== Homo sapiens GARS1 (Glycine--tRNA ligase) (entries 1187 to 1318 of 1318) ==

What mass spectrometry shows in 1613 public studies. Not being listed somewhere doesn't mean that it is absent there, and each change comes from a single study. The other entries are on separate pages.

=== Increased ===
- long-term zinc treatment vs untreated [human PC-3 prostate cancer cells]: 1.5x (n=3)
- compound T (48 h) vs DMSO [human PC3 cells]: 1.7x (n=3)
- β-boswellic acid (50 µM, 48 h) vs untreated [human PC-3 prostate cancer cells]: 1.7x (n=3)
- signet ring carcinoma cells vs non-cancerous epithelial cells [laser-microdissected cells from formalin-fixed prostate tissue of a patient with signet ring cell carcinoma]: 2.9x (n=3)
- castration-resistant LNCaP-AI vs hormone-naive LNCaP tumours [orthotopic tumours from human LNCaP prostate cancer cells grown in the prostate of male nude mice]: 2x (n=3)
- STAU1 knockdown vs control [human RD embryonal rhabdomyosarcoma cells]: 1.7x (n=3)
- palbociclib alone (enlarged) vs palbociclib plus Torin1 for 6 days [human RPE1 cells arrested in G1 with palbociclib]: 1.4x (n=3)
- 10 µM TBBPA vs DMSO (8 days) [in vitro differentiated human SGBS adipocytes]: 2.3x (n=4)
- 10 µM TCBPA vs DMSO (8 days) [in vitro differentiated human SGBS adipocytes]: 1.8x (n=4)
- differentiation for 10 days vs undifferentiated, wild type [human SH-SY5Y neuroblastoma cells]: 2x (n=3)
- 10-fold excess cysteine vs complete medium (24 h) [human SKBR3 cells]: 1.5x (n=3)
- 7 days after wounding vs 1 day after wounding [full-thickness skin biopsies from leg wounds of healthy older adults]: 1.8x (n=14)
- CDS2 knockout vs control sgRNA [human SK-MEL-2 melanoma cells]: 1.5x (n=4)
- PRDX6 knockout vs wild type [human SNU475 hepatocarcinoma cells]: 2.1x (n=4)
- chronic vs acute stimulation at day 8 [in vitro stimulated primary human T cells]: 1.8x (n=3)
- Sertoli cell only syndrome vs obstructive azoospermia with normal spermatogenesis [formalin-fixed paraffin-embedded testis biopsies from men with azoospermia]: 1.9x (n=9)
- U266 EVs vs MM.1s EVs [extracellular vesicles from human U266 multiple myeloma cells vs extracellular vesicles from human MM.1s multiple myeloma cells]: 1.8x (n=3)
- CPSF6 knockdown vs non-silencing control, both at 37 °C [human U-2 OS osteosarcoma cells]: 1.8x (n=4)
- CPSF6 knockdown vs non-silencing control, both at 32 °C [human U-2 OS osteosarcoma cells]: 1.5x (n=4)
- CPSF6 knockdown vs non-silencing control, both at 39 °C [human U-2 OS osteosarcoma cells]: 1.8x (n=4)
- 32 °C vs 37 °C in non-silencing control cells [human U-2 OS osteosarcoma cells]: 1.5x (n=4)
- 0.5 mM glyoxal (48 h) vs untreated [primary human umbilical vein endothelial cells (HUVEC)]: 1.7x (n=4)
- 1 mM glyoxal (48 h) vs untreated [primary human umbilical vein endothelial cells (HUVEC)]: 2.1x (n=4)
- 1 mM glyoxal (48 h) vs untreated [primary human umbilical vein endothelial cells (HUVEC) cultured in vitro]: 1.8x (n=4)
- 100 mM ethanol for 48 h vs untreated [human VL-17A cells (HepG2 derivative overexpressing alcohol dehydrogenase and CYP2E1)]: 1.8x (n=5)
- etoposide-resistant WERI-ETOR vs parental WERI-RB1 [human WERI-RB1 retinoblastoma cells]: 1.7x (n=5)

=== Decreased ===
- SARS-CoV-2 infection vs mock [primary human brain astrocytes cultured from healthy cortical tissue]: 1.5x (n=3)
- HIV-1 and SARS-CoV-2 co-infection vs mock [primary human brain astrocytes cultured from healthy cortical tissue]: 1.8x (n=3)
- adipogenic differentiation (14 days) vs undifferentiated [human bone marrow-derived mesenchymal stromal cells expanded in culture]: 2.9x (n=5)
- 30 days of differentiation vs undifferentiated stem cells [human neocortex-derived neuroepithelial stem cell cultures]: 2.4x (n=3)
- 60 days of differentiation vs undifferentiated stem cells [human neocortex-derived neuroepithelial stem cell cultures]: 2.1x (n=3)
- 90 days of differentiation vs undifferentiated stem cells [human neocortex-derived neuroepithelial stem cell cultures]: 1.8x (n=3)
- 120 days of differentiation vs undifferentiated stem cells [human neocortex-derived neuroepithelial stem cell cultures]: 1.9x (n=2)
- rosiglitazone vs solvent control [adipocytes differentiated in culture from stromal vascular fraction cells of human subcutaneous adipose tissue]: 2.5x (n=7)
- 3D bioreactor vs 2D plate culture, supermeres [conditioned medium of human DiFi colorectal cancer cells]: 2x (n=3)
- embryoid bodies vs iPSCs [embryoid bodies differentiated from human hi12 iPSCs vs human hi12 induced pluripotent stem cells]: 1.3x (n=3)
- embryoid body differentiation vs undifferentiated stem cells [embryoid bodies differentiated from human H9 embryonic stem cells vs human H9 embryonic stem cells]: 1.3x (n=3)
- neoplastic parenchyma vs histologically healthy acinar parenchyma [microdissected parenchymal regions of pancreas from pancreatic ductal adenocarcinoma patients]: 1.5x (n=9)
- ADAM12S overexpression vs ZsGreen control [human H1688 small cell lung cancer cells stably expressing ZsGreen]: 1.8x (n=3)
- CSC-enriched spheroids in serum-free 3D culture vs adherent parental cells in serum-containing medium [human HCT116 colorectal cancer cells]: 3x (n=3)
- chronic heat stress 39 °C for 4 days vs 37 °C, wild type [human HEK293T cells]: 2.7x (n=3)
- chronic heat stress 39 °C for 4 days vs 37 °C, Hsp90α knockout [human HEK293T cells]: 1.9x (n=3)
- chronic heat stress 39 °C for 4 days vs 37 °C, Hsp90β knockout [human HEK293T cells]: 1.7x (n=3)
- day 12 of hepatogenic differentiation vs day 0 undifferentiated [human induced pluripotent stem cells undergoing hepatogenic differentiation]: 1.9x (n=4)
- day 12 of HC3X differentiation vs day 0 undifferentiated [human induced pluripotent stem cells undergoing hepatogenic differentiation]: 2.1x (n=4)
- day 20 of HC3X differentiation vs day 0 undifferentiated [human induced pluripotent stem cells undergoing hepatogenic differentiation]: 2.2x (n=4)
- ATRA (10 µM, 72 h) vs no ATRA, wild type [human HL-60 cells]: 2x (n=2)
- Ngn2-induced neurons (18 days) vs hiPSCs [human hiPSC-derived Ngn2-induced neurons vs human hiPSCs]: 1.6x (n=2)
- day 4 vs day 0 of neuronal differentiation [H9 human embryonic stem cells differentiating into induced neurons by NGN2 induction]: 1.4x (n=2)
- day 6 vs day 0 of neuronal differentiation [H9 human embryonic stem cells differentiating into induced neurons by NGN2 induction]: 1.3x (n=2)
- iPSC 201B7 vs parental dermal fibroblasts [human induced pluripotent stem cells 201B7 vs human dermal fibroblasts HDF1388 in culture]: 2.1x (n=3)
- day 7 of differentiation vs day 0 iPSCs [human Ff-I01 iPSCs differentiated into hepatocyte-like cells in 2D culture]: 2.2x (n=3)
- day 9 of differentiation vs day 0 iPSCs [human Ff-I01 iPSCs differentiated into hepatocyte-like cells in 2D culture]: 2.5x (n=3)
- day 11 of differentiation vs day 0 iPSCs [human Ff-I01 iPSCs differentiated into hepatocyte-like cells in 2D culture]: 3.3x (n=3)
- day 13 of differentiation vs day 0 iPSCs [human Ff-I01 iPSCs differentiated into hepatocyte-like cells in 2D culture]: 3.1x (n=3)
- day 17 of differentiation vs day 0 iPSCs [human Ff-I01 iPSCs differentiated into hepatocyte-like cells in 2D culture]: 1.8x (n=2)
- co-culture with neural progenitor cells vs spheroids alone [human MCF-7 breast cancer cells FACS-sorted from 3D spheroids]: 1.7x (n=4)
- neural progenitor cells vs pluripotent stem cells [neural progenitor cells differentiated from human induced pluripotent stem cells vs human induced pluripotent stem cells]: 2.6x (n=6)
- day 21 neural stem cells vs day 0 iPSCs [3D neural stem cell spheroids derived from human SBAD2 iPSCs by neural induction vs human SBAD2 induced pluripotent stem cells]: 2.1x (n=5)
- acinar cell carcinoma vs normal [formalin-fixed paraffin-embedded pancreas tissue from people]: 2.1x (n=9)
- pancreatoblastoma vs normal [formalin-fixed paraffin-embedded pancreas tissue from people]: 2x (n=9)
- pancreatic ductal adenocarcinoma vs normal [formalin-fixed paraffin-embedded pancreas tissue from people]: 2x (n=9)
- 5 uM brequinar (24 h) vs DMSO [human PaTu-8902 pancreatic cancer cells]: 1.4x (n=3)
- 500 nM brequinar (7 days) vs DMSO [human PaTu-8902 pancreatic cancer cells]: 2x (n=3)
- 5 uM brequinar (7 days) vs DMSO [human PaTu-8902 pancreatic cancer cells]: 1.9x (n=3)
- 500 nM brequinar (24 h) vs DMSO [human PaTu-8988T pancreatic cancer cells]: 1.4x (n=3)
- 5 uM brequinar (24 h) vs DMSO [human PaTu-8988T pancreatic cancer cells]: 1.3x (n=3)
- day 8 vs day 0 of neuronal induction, 2D culture [human ReNcell neural stem cells differentiated into neurons]: 1.5x (n=2)
- day 18 vs day 0 of neuronal induction, 2D culture [human ReNcell neural stem cells differentiated into neurons]: 1.4x (n=2)
- differentiated vs undifferentiated, wild type [human SH-SY5Y neuroblastoma cells]: 1.6x (n=3)
- retinoic acid in 10% FBS for 6 days vs undifferentiated [human SH-SY5Y neuroblastoma cells]: 1.5x (n=3)
- 3D culture vs 2D culture [human SK-HEP-1 hepatocellular carcinoma cells]: 1.5x (n=4)
- PMA-differentiated M0 macrophages vs undifferentiated THP-1 monocytes [PMA-differentiated human THP-1 macrophages vs human THP-1 cells]: 1.5x (n=3)

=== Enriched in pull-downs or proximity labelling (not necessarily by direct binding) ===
- TCL1A antibody pull-down vs IgG isotype control [immunoprecipitates from human chronic lymphocytic leukemia cells vs immunoprecipitates from human B-cell lysates]: 2.3x (n=3)
- FLAG-TurboID-UPF1 vs FLAG-TurboID alone, in SMG7 knockout cells with SMG5 knockdown [streptavidin pull-downs of biotinylated proteins from human Flp-In T-REx 293 cells expressing FLAG-TurboID constructs]: quantified only in UPF1 KO+SMG5 KD (n=3)
- IQGAP3 promoter region 1 DNA pull-down vs control pull-down [biotinylated DNA pull-downs from nuclear extracts of human glioblastoma stem cells]: 5.7x (n=2)
- IQGAP3 promoter region 2 DNA pull-down vs control pull-down [biotinylated DNA pull-downs from nuclear extracts of human glioblastoma stem cells]: 5.6x (n=2)
- APEX2-ULK1 vs APEX2 alone, both with non-targeting siRNA [APEX2 proximity-labelling streptavidin pull-downs from human HEK293 Flp-In T-REx cells]: 4.3x (n=3)
- APEX2-ULK1 vs APEX2 alone, both with FIP200 siRNA [APEX2 proximity-labelling streptavidin pull-downs from human HEK293 Flp-In T-REx cells]: 2.8x (n=3)
- MTS-APEX2 labelling pull-down vs negative control [streptavidin pull-downs of biotin-labelled proteins from human HEK293 cells expressing mitochondrial matrix-targeted APEX2]: 32x (n=3)
- FLAG-SCRIB pull-down vs control pull-down [anti-FLAG pull-downs from human HEK293T cells]: 6.4x (n=9)
- ZNF746 miniTurbo pull-down (DMSO) vs NLS-miniTurbo control [streptavidin pull-downs of biotinylated proteins from human HEK293T cells expressing miniTurbo fusions]: 2.2x (n=3)
- AIFM1-HA pull-down vs mock [anti-HA pull-downs from human HEK293T AIFM1 knockout cells]: quantified only in AIFM1-HA (n=4)
- PRICKLE2 miniTurboID vs miniTurboID alone [streptavidin pull-downs of biotinylated proteins from human HEK293 T-REx cells expressing miniTurboID-V5]: 3.2x (n=5)
- HSP27 immunoprecipitation vs beads-only control [anti-HSP27 immunoprecipitations from human LNCaP prostate cancer cells]: 2.2x (n=3)
- IFNAR1-TurboID vs Lyn11-GFP-TurboID, both with IFN-α2 for 60 min [streptavidin pull-downs of biotinylated proteins from human MRC-5/hTERT lung fibroblasts expressing TurboID fusions]: 2.2x (n=3)
- APEX2-ULK1 wild type vs APEX2 alone, both tethered to mitochondria [APEX2 proximity-labelling streptavidin pull-downs from human U2OS Flp-In T-REx cells expressing mitochondria-anchored FRB-FIS1]: 4.9x (n=3)

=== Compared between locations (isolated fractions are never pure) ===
- density fraction 4 (endo-lysosomal-enriched EVs) vs fraction 1 (plasma membrane-enriched EVs) [extracellular vesicles isolated by density gradient from postmortem brain tissue of individuals with Alzheimer's disease]: 1.9x lower (n=8)
- density fraction 7 (mitochondria-enriched EVs) vs fraction 4 (endo-lysosomal-enriched EVs) [extracellular vesicles isolated by density gradient from postmortem brain tissue of individuals with Alzheimer's disease]: 1.7x lower (n=8)
- density fraction 8 vs fraction 1 [extracellular vesicles isolated by density gradient from postmortem brain tissue of individuals with Alzheimer's disease]: 1.8x lower (n=5)
- cancer-associated fibroblasts vs cancer cell lines [Homo sapiens]: 1.9x higher (n=3)
- P1 vs P2 subpopulation [small extracellular vesicles from human cardiac progenitor cell cultures, SEC-separated]: 1.6x higher (n=4)
- nucleus vs cytosol, resting cells [Homo sapiens CD4+ T cells]: 2.4x lower (n=3)
- membrane/organelle fraction vs cytosol, resting cells [Homo sapiens CD4+ T cells]: 2x lower (n=3)
- isolated cerebral vessels vs bulk cortical tissue [cortical brain tissue of healthy adult humans]: 6.2x lower (n=4)
- nucleus vs cytoplasm in mock-infected cells [Homo sapiens cultured cells]: 18x lower (n=4)
- supermeres vs extracellular vesicle pellet, 3D culture [conditioned medium of human DiFi colorectal cancer cells]: 2.9x lower (n=3)
- fibroblasts vs embryonic stem cells [Homo sapiens]: 1.8x lower (n=3)
- fibroblastic foci vs IPF alveoli [laser-capture microdissected formalin-fixed lung tissue from humans]: 2.3x higher (n=12)
- fibroblasts vs iPSCs [Homo sapiens]: 1.9x higher (n=3)
- foreskin fibroblasts vs H9 embryonic stem cells [Homo sapiens]: 1.3x higher (n=3)
- foreskin fibroblasts vs HS980 embryonic stem cells [Homo sapiens]: 1.3x higher (n=3)
- nuclear vs cytoplasmic fraction, mock-infected [Homo sapiens foreskin fibroblasts]: 12x lower (n=3)
- nuclear fraction vs cytoplasmic fraction [Homo sapiens HEK293F cells]: 13x lower (n=4)
- microsomes vs cell lysate [human HEK293T cells expressing cleavable epitope-tagged REEP5]: 1.7x lower (n=3)
- hepatic stellate cells vs hepatocytes [Homo sapiens]: 7.1x higher (n=3)
- hiPS cells vs HEK293 cells, both carrying inducible KRAB-dCas9 [Homo sapiens]: 1.6x higher (n=3)
- KURAMOCHI vs CAOV3 cells [Homo sapiens]: 4.1x lower (n=6)
- liver sinusoidal endothelial cells vs hepatocytes [Homo sapiens]: 3.3x higher (n=3)
- extracellular vesicle fraction vs soluble factor fraction [serum-free conditioned medium of human MRC5 lung fibroblasts]: 3.4x lower (n=5)
- nucleus vs whole cell input [human neural stem cells]: 2.7x lower (n=4)
- nucleus vs cytosol [human neural stem cells]: 3.2x lower (n=4)
- islets vs exocrine tissue, non-pregnant [Homo sapiens]: 1.7x lower (n=6)
- stroma vs tumor epithelium [Homo sapiens]: 1.6x higher (n=15)
- PC3 vs 22RV1 cells, both vehicle controls in full medium [Homo sapiens]: 2x higher (n=2)
- SCC-25 cells vs HSC-6 cells [Homo sapiens]: 1.7x lower (n=3)
- fast-twitch vs slow-twitch fibers, before training [Homo sapiens skeletal muscle fibers]: 1.6x lower (n=5)
- small membrane-bound remnants vs cell lysate [human SW480 colorectal cancer cells]: 2.4x higher (n=3)
- small membrane-bound remnants vs cell lysate [human SW620 colorectal cancer cells]: 1.9x higher (n=3)
- fibroblast-like synoviocytes vs mesenchymal stromal cells [Homo sapiens]: 3.1x lower (n=5)
- extruded nanovesicles vs whole cell lysate [Homo sapiens trophectoderm stem cells]: 5.2x lower (n=5)

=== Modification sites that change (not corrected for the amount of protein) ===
- K219 acetylation (P41250): HDAC3 knockout with catalytically inactive HDAC3 vs wild type [human HAP1 cells]: 1.4x lower (n=3)
- K85 acetylation (P41250): HDAC3 knockout with catalytically inactive HDAC3 vs wild type [human HAP1 cells]: 1.3x lower (n=3)
- K99 ubiquitination (GlyGly-lysine) (P41250): TRAF7 knockdown vs GFP shRNA control [human meningeal cells derived from primary cells, cultured in vitro]: 2.6x higher (n=3)
- S273 phosphorylation (P41250): 10% serum (10 min) vs untreated [human cardiac myocytes (HCM) in culture]: 9.8x lower (n=4)
- S54 phosphorylation (P41250): 10% serum (10 min) vs untreated [human HaCaT cells]: 19x higher (n=4)
- S54 phosphorylation (P41250): 10% serum (10 min) vs untreated [human MIA PaCa-2 cells]: 62x higher (n=4)
- S54 phosphorylation (P41250): additional 10% serum (10 min) vs untreated [human SU-DHL-4 cells]: 1.6x higher (n=4)
- S653 phosphorylation (P41250): MRTX1257 (24 h) vs DMSO [human MIA PaCa-2 pancreatic cancer cells]: 1.3x higher (n=4)
- S653 phosphorylation (P41250): DYRK1B-SFB overexpression (doxycycline, 36 h) vs DYRK1B control line [human RPE1 epithelial cells]: 1.3x higher (n=2)
- T736 phosphorylation (P41250): 30 min anti-IgM stimulation vs unstimulated, both with DMSO solvent [human BL-2 Burkitt lymphoma cells]: 1.3x higher (n=2)
- Y453 phosphotyrosine (P41250): ETC-159 (56 h) vs vehicle [orthotopic xenograft tumours of human HPAF-II pancreatic cancer cells in NSG mice]: quantified only in vehicle (n=5)